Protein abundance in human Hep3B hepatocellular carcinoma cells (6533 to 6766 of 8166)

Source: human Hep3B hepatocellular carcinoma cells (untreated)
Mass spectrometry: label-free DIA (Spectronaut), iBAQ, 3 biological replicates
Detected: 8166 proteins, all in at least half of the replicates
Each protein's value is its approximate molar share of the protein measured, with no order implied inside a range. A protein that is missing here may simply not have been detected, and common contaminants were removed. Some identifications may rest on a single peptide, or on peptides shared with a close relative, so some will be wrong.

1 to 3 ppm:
ABCC4 [O15439]
ADGRG1 [Q9Y653]
AGGF1 [Q8N302]
AKIRIN2 [Q53H80]
ALG3 [Q92685]
ALG9 [Q9H6U8]
ALKBH2 [Q6NS38]
ALS2 [Q96Q42]
AMMECR1 [Q9Y4X0]
AMPH [P49418]
ANGPTL3 [Q9Y5C1]
ANK2 [Q01484]
ANKRD54 [Q6NXT1]
ANO6 [Q4KMQ2]
ANTXR1 [Q9H6X2]
AP4E1 [Q9UPM8]
ARHGAP11A [Q6P4F7]
ARHGEF10 [O15013]
ARHGEF26 [Q96DR7]
ARL5B [Q96KC2]
ASB6 [Q9NWX5]
ATG4A [Q8WYN0]
ATM [Q13315]
ATRN [O75882]
AZGP1 [P25311]
BCAS1 [O75363]
BRAF [P15056]
C15orf39 [Q6ZRI6]
C3orf38 [Q5JPI3]
CACFD1 [Q9UGQ2]
CAMK4 [Q16566]
CCDC28A [Q8IWP9]
CD58 [P19256]
CDC42BPG [Q6DT37]
CDC7 [O00311]
CEACAM7 [Q14002]
CELF2 [O95319]
CEP85 [Q6P2H3]
CFAP97 [Q9P2B7]
CHPF2 [Q9P2E5]
CHTF8 [P0CG13]
CNRIP1 [Q96F85]
COCH [O43405]
COL6A1 [P12109]
COL9A3 [Q14050]
COLGALT2 [Q8IYK4]
CPNE7 [Q9UBL6]
CTIF [O43310]
DCAF10 [Q5QP82]
DCAF5 [Q96JK2]
DCBLD1 [Q8N8Z6]
DCP1B [Q8IZD4]
DFFB [O76075]
DIAPH3 [Q9NSV4]
DIS3L [Q8TF46]
DLK1 [P80370]
DOCK1 [Q14185]
DOCK4 [Q8N1I0]
DYNLT3 [P51808]
EDEM2 [Q9BV94]
EEF1AKMT1 [Q8WVE0]
EIF2AK3 [Q9NZJ5]
EML1 [O00423]
EPC1 [Q9H2F5]
ERCC4 [Q92889]
ERN1 [O75460]
ESRRA [P11474]
ETFRF1 [Q6IPR1]
FAM117B [Q6P1L5]
FAM171A2 [A8MVW0]
FAM174A [Q8TBP5]
FAM234A [Q9H0X4]
FAM53C [Q9NYF3]
FAM83B [Q5T0W9]
FASTKD1 [Q53R41]
FBXL15 [Q9H469]
FHL2 [Q14192]
FIGN [Q5HY92]
FILIP1 [Q7Z7B0]
FPGS [Q05932]
FRMD6 [Q96NE9]
GALC [P54803]
GDPGP1 [Q6ZNW5]
GJB1 [P08034]
GNB4 [Q9HAV0]
GRIA3 [P42263]
GRK6 [P43250]
GSTA4 [O15217]
HAUS7 [Q99871]
HDAC4 [P56524]
HDGFL3 [Q9Y3E1]
HELZ2 [Q9BYK8]
HERPUD1 [Q15011]
IFT57 [Q9NWB7]
ING1 [Q9UK53]
JADE1 [Q6IE81]
JADE3 [Q92613]
JAKMIP2 [Q96AA8]
KANSL1 [Q7Z3B3]
KATNAL1 [Q9BW62]
KCNIP4 [Q6PIL6]
KCTD21 [Q4G0X4]
KDM3A [Q9Y4C1]
KDM4B [O94953]
KMT2B [Q9UMN6]
L3MBTL2 [Q969R5]
LARGE2 [Q8N3Y3]
LATS1 [O95835]
LENG9 [Q96B70]
LGR4 [Q9BXB1]
LMBRD1 [Q9NUN5]
LPCAT4 [Q643R3]
MADD [Q8WXG6]
MAN2B2 [Q9Y2E5]
MAPDA [Q6DHV7]
MARK1 [Q9P0L2]
MBD4 [O95243]
MCOLN1 [Q9GZU1]
ME3 [Q16798]
MFSD3 [Q96ES6]
MGA [Q8IWI9]
MSL1 [Q68DK7]
MSRB3 [Q8IXL7]
MTF2 [Q9Y483]
MTRES1 [Q9P0P8]
MUC13 [Q9H3R2]
NAV2 [Q8IVL1]
NCKAP1L [P55160]
NCOA6 [Q14686]
NCOA7 [Q8NI08]
NDUFAF6 [Q330K2]
NISCH [Q9Y2I1]
NOS1AP [O75052]
NRCAM [Q92823]
NUMBL [Q9Y6R0]
NUPR1 [O60356]
OGG1 [O15527]
ORM2 [P19652]
PASK [Q96RG2]
PATJ [Q8NI35]
PCYOX1L [Q8NBM8]
PEDS1 [A5PLL7]
PEX10 [O60683]
PGAP4 [Q9BRR3]
PLD2 [O14939]
PLEKHO2 [Q8TD55]
PMS2P11 [Q13670]
POLR3H [Q9Y535]
POM121 [Q96HA1]
POMGNT2 [Q8NAT1]
PRDM10 [Q9NQV6]
PRMT9 [Q6P2P2]
PRNP [P04156]
PRR12 [Q9ULL5]
PRR14 [Q9BWN1]
PRR15L [Q9BU68]
PRTFDC1 [Q9NRG1]
PTOV1 [Q86YD1]
RAB31 [Q13636]
RAB6B [Q9NRW1]
RALGAPA2 [Q2PPJ7]
RAP1GAP2 [Q684P5]
RAP2A [P10114]
RAPGEF6 [Q8TEU7]
RASSF4 [Q9H2L5]
RBL1 [P28749]
RC3H1 [Q5TC82]
RINT1 [Q6NUQ1]
RPUSD4 [Q96CM3]
RRN3 [Q9NYV6]
SCRN2 [Q96FV2]
SDHAF3 [Q9NRP4]
SDK2 [Q58EX2]
SECISBP2 [Q96T21]
SENP1 [Q9P0U3]
SEPTIN5 [Q99719]
SFXN5 [Q8TD22]
SGMS1 [Q86VZ5]
SH3PXD2A [Q5TCZ1]
SH3RF1 [Q7Z6J0]
SHROOM2 [Q13796]
SLC16A10 [Q8TF71]
SLC25A42 [Q86VD7]
SLC29A3 [Q9BZD2]
SLC2A6 [Q9UGQ3]
SLC30A10 [Q6XR72]
SLC6A17 [Q9H1V8]
SLC6A6 [P31641]
SP4 [Q02446]
SPEN [Q96T58]
SRD5A3 [Q9H8P0]
SRR [Q9GZT4]
ST14 [Q9Y5Y6]
STAT6 [P42226]
STK11 [Q15831]
STRADA [Q7RTN6]
STXBP5 [Q5T5C0]
SUPT20H [Q8NEM7]
SYNE2 [Q8WXH0]
SYNE3 [Q6ZMZ3]
TAB3 [Q8N5C8]
TAF1 [P21675]
TAF1C [Q15572]
TANGO2 [Q6ICL3]
TASP1 [Q9H6P5]
TBC1D8B [Q0IIM8]
TGFBRAP1 [Q8WUH2]
TGS1 [Q96RS0]
TM7SF3 [Q9NS93]
TMCO3 [Q6UWJ1]
TMEM131 [Q92545]
TNFRSF10B [O14763]
TNK1 [Q13470]
TNRC6A [Q8NDV7]
TRAPPC9 [Q96Q05]
TSC1 [Q92574]
TTF1 [Q15361]
TUBE1 [Q9UJT0]
TUT4 [Q5TAX3]
TVP23B [Q9NYZ1]
TXNL4B [Q9NX01]
UBOX5 [O94941]
UBR1 [Q8IWV7]
USP6NL [Q92738]
VPS26C [O14972]
WWC1 [Q8IX03]
YAE1 [Q9NRH1]
ZBTB33 [Q86T24]
ZBTB7A [O95365]
ZDHHC12 [Q96GR4]
ZHX1 [Q9UKY1]
ZNF217 [O75362]
ZNF592 [Q92610]
ZZEF1 [O43149]